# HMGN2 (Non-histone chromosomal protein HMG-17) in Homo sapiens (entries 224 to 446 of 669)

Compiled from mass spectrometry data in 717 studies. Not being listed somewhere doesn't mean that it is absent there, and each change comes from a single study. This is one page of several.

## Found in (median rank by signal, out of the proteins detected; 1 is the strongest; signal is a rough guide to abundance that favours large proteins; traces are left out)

AC16 cells [rank 1100 of 6500 (2 studies, 990 to 1300)]
bronchoalveolar lavage fluid (Homo sapiens with Severe acute respiratory syndrome coronavirus 2) [rank 380 of 720 (1 study)]
C3A cells [rank 840 of 3400 (1 study)]
prostate [rank 720 of 2500 (3 studies, 170 to 1200)]
MV4-11 cells [rank 1100 of 6300 (4 studies, 54 to 5100)]
HAP1 cells [rank 1200 of 7100 (8 studies, middle half 310 to 2700)]
TT cells [rank 1300 of 8100 (1 study)]
Caco-2 cells [rank 1000 of 5100 (2 studies, 990 to 1100)]
HaCaT cells (Homo sapiens with Human alphaherpesvirus 1) [rank 1100 of 5800 (1 study)]
muscle-tendon tissue [rank 810 of 3000 (1 study)]
MCF7 cells [rank 1100 of 5000 (19 studies, middle half 510 to 2200)]
memory T cells [rank 1100 of 5500 (1 study)]
PC-3 cells [rank 1200 of 6400 (3 studies, 1100 to 4700)]
MEL202 R625G-DEG cells [rank 1300 of 7900 (1 study)]
placental villi (Homo sapiens with Zika virus) [rank 850 of 3200 (1 study)]
placental villi [rank 860 of 3200 (1 study)]
HCT116 cells [rank 1200 of 6300 (13 studies, middle half 720 to 2000)]
iPSC-derived microglia [rank 1200 of 6500 (1 study)]
liver spheroids [rank 1200 of 5900 (1 study)]
RH36 cells [rank 1000 of 4300 (1 study)]
retinal pigment epithelium [rank 1300 of 7100 (1 study)]
HEL cells [rank 1200 of 5500 (1 study)]
BxPC-3 cells [rank 910 of 3400 (2 studies, 850 to 980)]
SK-N-SH cells [rank 910 of 3300 (1 study)]
Panc 10.05 cells [rank 1200 of 5500 (1 study)]
testis [rank 1200 of 5700 (1 study)]
cerebellum [rank 990 of 3800 (3 studies, 720 to 1100)]
DLD-1 cells [rank 1200 of 5600 (6 studies, 500 to 6700)]
brown adipocytes [rank 900 of 3100 (1 study)]
SW480 cells [rank 1300 of 6700 (6 studies, 92 to 3400)]
cerebral organoids [rank 1300 of 6100 (4 studies, 390 to 3800)]
mammary gland [rank 510 of 950 (1 study)]
HFFF2 cells [rank 1300 of 6700 (1 study)]
NCI-H838 cells [rank 920 of 3100 (1 study)]
astrocytes (Homo sapiens with Severe acute respiratory syndrome coronavirus 2) [rank 1200 of 5600 (1 study)]
liver microtissues [rank 600 of 1300 (1 study)]
A549 cells (Homo sapiens with Human adenovirus C serotype 5) [rank 1200 of 5600 (1 study)]
colon cancer cells [rank 1300 of 6100 (1 study)]
pancreatic cancer cells [rank 1400 of 7000 (2 studies, 690 to 2100)]
BT-20 cells [rank 1500 of 8100 (1 study)]
monocyte-derived macrophages [rank 1200 of 5000 (6 studies, 110 to 2500)]
MCF10A cells [rank 990 of 3400 (7 studies, 140 to 5900)]
KM12SM cells [rank 1400 of 6700 (1 study)]
Hs68 cells [rank 580 of 1200 (1 study)]
KG-1a cells [rank 1300 of 6000 (1 study)]
pelvis [rank 1300 of 5400 (1 study)]
monocyte-derived dendritic cells [rank 800 of 2100 (1 study)]
SK-N-BE(2) cells [rank 1400 of 6600 (2 studies, 950 to 1900)]
ovarian carcinoma [rank 1200 of 4400 (1 study)]
rectal cancer [rank 1100 of 4000 (1 study)]
KM12 cells [rank 1300 of 5500 (2 studies, 70 to 2500)]
HaCaT cells [rank 1100 of 3900 (7 studies, 100 to 6200)]
thrombus [rank 850 of 2300 (1 study)]
BE(2)-C cells [rank 1300 of 5400 (2 studies, 1100 to 1600)]
iPSC-derived neural stem cells (Homo sapiens with Zika virus) [rank 700 of 1500 (1 study)]
SKOV3-IP1 cells [rank 1400 of 6300 (1 study)]
mesangial cells [rank 1500 of 6800 (1 study)]
SK-N-SH cells (Homo sapiens with West Nile virus) [rank 1000 of 3200 (1 study)]
alveolar type 2 epithelial cells [rank 940 of 2600 (1 study)]
BPH1 cells [rank 740 of 1600 (1 study)]
U2OS cells [rank 1200 of 4500 (9 studies, middle half 420 to 2500)]
dermal microvascular endothelial cells [rank 1500 of 6700 (2 studies, 1300 to 1800)]
mesenchymal stem cells [rank 1600 of 6900 (2 studies, 390 to 2700)]
breast cell lines [rank 910 of 2300 (1 study)]
CD4+ T cells [rank 1600 of 7700 (3 studies, 120 to 3000)]
SK-N-SH cells (Homo sapiens with Japanese encephalitis virus) [rank 1100 of 3200 (1 study)]
OVCAR-3 cells [rank 1600 of 7300 (3 studies, 160 to 3700)]
OCI-AML5 cells [rank 1400 of 5900 (1 study)]
BT-549 cells [rank 1600 of 7000 (3 studies, 480 to 1600)]
Caco-2 cells (Homo sapiens with Severe acute respiratory syndrome coronavirus 2) [rank 1400 of 5200 (3 studies, 920 to 2900)]
MOLT-4 cells [rank 1400 of 5600 (2 studies, 1100 to 1800)]
AMO-1 cells [rank 980 of 2600 (1 study)]
myoblasts (Homo sapiens with Zika virus) [rank 1100 of 3300 (1 study)]
AGS cells [rank 1400 of 5200 (2 studies)]
lung adenocarcinoma cells [rank 1700 of 7100 (2 studies, 900 to 2400)]
keratinocytes [rank 1200 of 4000 (3 studies, 880 to 1500)]
neural stem cells [rank 1800 of 8400 (2 studies, 1700 to 1900)]
iPSC-derived neural stem cells (Homo sapiens with Dengue virus) [rank 760 of 1500 (1 study)]
HT-29 cells [rank 1900 of 9100 (3 studies, 280 to 4800)]
myoblasts [rank 1200 of 3400 (1 study)]
A549 cells (Homo sapiens with Severe acute respiratory syndrome coronavirus 2) [rank 1600 of 6000 (2 studies, 980 to 2200)]
astrocytes [rank 1500 of 5600 (1 study)]
451Lu cells [rank 1300 of 4000 (1 study)]
ocular surface [rank 820 of 1600 (1 study)]
PEO1 cells [rank 1600 of 6300 (1 study)]
OV231 cells [rank 1800 of 7200 (1 study)]
GP2d cells [rank 1700 of 6200 (1 study)]
HPAC cells [rank 1700 of 6100 (1 study)]
HEK293 Flp-In cells [rank 2000 of 8400 (1 study)]
U251 cells [rank 1300 of 3600 (1 study)]
SET-2 cells [rank 1700 of 5900 (1 study)]
activated CD4+ T cells [rank 1300 of 3400 (1 study)]
KM12C cells [rank 1800 of 6800 (1 study)]
HepaRG cells [rank 1000 of 2200 (1 study)]
LM2 cells [rank 1900 of 7400 (1 study)]
KYSE-270 cells [rank 2000 of 8300 (1 study)]
glioblastoma cells [rank 1600 of 5400 (4 studies, 79 to 3400)]
BJ-5ta cells [rank 1800 of 6400 (1 study)]
Ewing sarcoma xenograft tumors (Homo sapiens with Mus musculus) [rank 1700 of 5600 (1 study)]
dermal fibroblasts [rank 1800 of 5800 (7 studies, 570 to 4200)]
Expi293F cells [rank 1400 of 3400 (1 study)]
LNCaP cells [rank 1600 of 4500 (2 studies, 720 to 2400)]
Huh7 cells (Homo sapiens with SARS coronavirus) [rank 1900 of 6500 (1 study)]
A673 cells [rank 1900 of 6300 (1 study)]
stratum corneum [rank 1400 of 3500 (1 study)]
pancreatic tumor [rank 2200 of 8200 (2 studies, 1200 to 3200)]
A549 cells [rank 1900 of 6200 (15 studies, middle half 1400 to 2900)]
NCI-H1650 cells [rank 1400 of 3300 (1 study)]
coronary artery smooth muscle cells [rank 1500 of 4000 (1 study)]
SK-N-BE(2) cells (Homo sapiens with Human alphaherpesvirus 3) [rank 1800 of 5600 (1 study)]
cortical neurons [rank 1100 of 2200 (1 study)]
Ramos cells [rank 2000 of 6600 (3 studies, 1600 to 3200)]
cultured breast cell line [rank 2100 of 6900 (1 study)]
CD4+ CAR-T cells [rank 1800 of 5100 (1 study)]
TEX cells [rank 2100 of 6800 (1 study)]
urine [rank 1200 of 2300 (2 studies)]
imBMEP-A cells [rank 1500 of 3500 (1 study)]
podocytes [rank 1300 of 2400 (1 study)]
OCI-AML2 cells [rank 1900 of 5200 (2 studies, 760 to 3000)]
BLM cells [rank 2300 of 7700 (1 study)]
H9 embryonic stem cells [rank 1800 of 4600 (1 study)]
MOLM-13 cells [rank 2000 of 5800 (1 study)]
pancreas [rank 1700 of 4100 (2 studies, 1300 to 2100)]
EA.hy926 cells [rank 2400 of 7900 (2 studies, 1400 to 3400)]
urinary bladder [rank 1100 of 1600 (1 study)]
sonicate fluid [rank 1400 of 2700 (1 study)]
MRC-5 cells [rank 1600 of 3500 (1 study)]
endometrium [rank 1700 of 4000 (1 study)]
JSQ-3 cells [rank 1600 of 3300 (1 study)]
hTERT RPE-1 cells [rank 2400 of 7800 (2 studies, 1500 to 3300)]
skin tumor [rank 2200 of 6500 (1 study)]
MUTZ-3 cells [rank 1800 of 4200 (1 study)]
nasal epithelium ALI culture (Homo sapiens with Severe acute respiratory syndrome coronavirus 2) [rank 1800 of 4300 (1 study)]
ARPE-19 cells [rank 2500 of 8300 (1 study)]
iPSC-derived astrocytes (Homo sapiens with JC polyomavirus) [rank 2400 of 7600 (1 study)]
spleen [rank 1600 of 3200 (1 study)]
fibroblasts [rank 2300 of 6800 (3 studies, 1400 to 4800)]
LX-2 cells [rank 2400 of 7300 (2 studies, 460 to 4400)]
tonsil [rank 1300 of 2200 (1 study)]
nasal epithelium ALI culture [rank 1900 of 4300 (1 study)]
NB4 cells [rank 2100 of 4900 (2 studies, 1700 to 2500)]
A431 cells [rank 2600 of 8000 (2 studies, 2200 to 3100)]
right atrium [rank 2200 of 5200 (2 studies, 970 to 3300)]
kidney cortex [rank 2000 of 4600 (2 studies, 1600 to 2400)]
colorectal tumor [rank 2500 of 7000 (2 studies, 2500 to 2600)]
Flp-In 293 cells [rank 2600 of 7700 (1 study)]
SK-MEL-2 cells [rank 2400 of 6600 (1 study)]
BT-474 cells [rank 2400 of 6100 (3 studies, 1700 to 6500)]
NCI-H1975 cells [rank 2300 of 5500 (2 studies, 1500 to 3000)]
NCI-H1568 cells [rank 2600 of 7200 (1 study)]
HFFF2 cells (Homo sapiens with Human betaherpesvirus 5) [rank 2500 of 6800 (1 study)]
kidney tubular epithelial cells [rank 2900 of 9200 (1 study)]
RS4;11 cells [rank 2300 of 5800 (1 study)]
articular chondrocytes [rank 2600 of 7200 (1 study)]
SUM159PT cells [rank 2300 of 5600 (3 studies, 200 to 2800)]
cancer cell lines [rank 2600 of 6900 (2 studies, 2300 to 2900)]
cancer-associated fibroblasts [rank 2500 of 6400 (1 study)]
carotid artery [rank 1500 of 2200 (1 study)]
meibomian gland carcinoma cells [rank 1900 of 3800 (1 study)]
cortical organoids [rank 2200 of 4900 (1 study)]
fibroblastic foci [rank 1700 of 2700 (1 study)]
esophageal epithelium [rank 1600 of 2500 (1 study)]
HFF-1 cells (Homo sapiens with Human betaherpesvirus 5) [rank 2300 of 5100 (1 study)]
A-498 cells [rank 2800 of 7400 (1 study)]
AsPC-1 cells [rank 2700 of 6700 (1 study)]
iPSC-derived cardiac cells [rank 2700 of 6800 (1 study)]
medulloblastoma [rank 2800 of 7200 (1 study)]
OCI-Ly1 cells [rank 3000 of 7900 (1 study)]
left ventricle [rank 2500 of 5800 (2 studies, 700 to 4300)]
Mono-Mac-6 cells [rank 2600 of 6000 (1 study)]
SU-DIPGXIII cells [rank 1700 of 2600 (1 study)]
ChiPS4 cells [rank 2100 of 3900 (1 study)]
skull [rank 2400 of 5100 (1 study)]
SNU-387 cells [rank 2700 of 6300 (2 studies, 1100 to 4400)]
honeycomb cyst airway [rank 2100 of 3500 (1 study)]
iris [rank 1800 of 2800 (1 study)]
peripheral blood leukemia cells [rank 2600 of 5600 (3 studies, 540 to 2700)]
cultured cancer cells [rank 3200 of 8300 (1 study)]
MM.1S cells [rank 2600 of 5400 (5 studies, 320 to 3900)]
T2 cells [rank 2500 of 4700 (1 study)]
HFF-1 cells [rank 3100 of 7200 (2 studies, 2100 to 4100)]
SK-MEL-147 cells [rank 3300 of 8000 (1 study)]
MDA-MB-231-LM2 cells [rank 2700 of 5600 (1 study)]
92-1 cells [rank 2000 of 2900 (1 study)]
U-87 MG cells [rank 3300 of 7900 (2 studies, 2000 to 4600)]
gingival fibroblasts (Homo sapiens with Human alphaherpesvirus 1) [rank 2700 of 5200 (1 study)]
GSC456 glioblastoma stem cells [rank 3100 of 7000 (1 study)]
OVCAR-8 cells [rank 3000 of 6300 (2 studies, 1900 to 4100)]
PSN1 cells [rank 3600 of 8900 (1 study)]
SIG-M5 cells [rank 2900 of 5800 (1 study)]
RD cells [rank 3400 of 7700 (2 studies, 710 to 6100)]
T47D cells [rank 2900 of 5600 (3 studies, 1000 to 3000)]
aortic endothelial cells [rank 3100 of 6100 (2 studies, 520 to 5700)]
NB1 cells [rank 3200 of 6700 (1 study)]
fibroblasts (Homo sapiens with human cytomegalovirus) [rank 3300 of 6600 (1 study)]
induced pluripotent stem cells [rank 3600 of 7800 (7 studies, 240 to 6000)]
A549-hACE2 cells (Homo sapiens with Severe acute respiratory syndrome coronavirus 2) [rank 3300 of 6700 (1 study)]
skin fibroblasts [rank 2700 of 4400 (3 studies, 1700 to 3000)]
colon organoids [rank 3500 of 7500 (1 study)]
HEL92.1.7 cells [rank 3200 of 5800 (1 study)]
A549-hACE2 cells [rank 3500 of 6700 (1 study)]
prefrontal cortex [rank 4000 of 8500 (1 study)]
JJN-3 cells [rank 4000 of 8400 (1 study)]
HFFF-TERT fibroblasts (Homo sapiens with human cytomegalovirus) [rank 3300 of 5800 (1 study)]
aortic smooth muscle cells [rank 3200 of 5300 (1 study)]
HL-60 cells [rank 3400 of 5700 (3 studies, 720 to 3700)]
left atrium [rank 3300 of 5300 (1 study)]
naive pluripotent stem cells [rank 2900 of 4300 (1 study)]
NCI-H2030 cells [rank 3600 of 6200 (1 study)]
iPSC-derived macrophages [rank 3700 of 6400 (2 studies, 2400 to 4900)]
LP-1 cells [rank 4100 of 8100 (1 study)]
NCI-H929 cells [rank 4300 of 8500 (1 study)]
MEG-01 cells [rank 4000 of 7400 (1 study)]
SK-BR-3 cells [rank 3500 of 5600 (1 study)]
GAMG cells [rank 4000 of 7000 (2 studies, 3500 to 4500)]
OV81.2 cells [rank 4200 of 7200 (1 study)]
HFFF-TERT fibroblasts (Homo sapiens with Human betaherpesvirus 5) [rank 4400 of 7800 (1 study)]
SD-1 cells [rank 3800 of 5700 (1 study)]
craniopharyngioma [rank 3700 of 5300 (1 study)]
fibroblasts (Homo sapiens with Murine respirovirus) [rank 4400 of 7300 (1 study)]
induced neurons [rank 4700 of 7800 (2 studies, 2900 to 6600)]
SW1463 cells [rank 5000 of 8600 (1 study)]
OPM-2 cells [rank 4900 of 8100 (1 study)]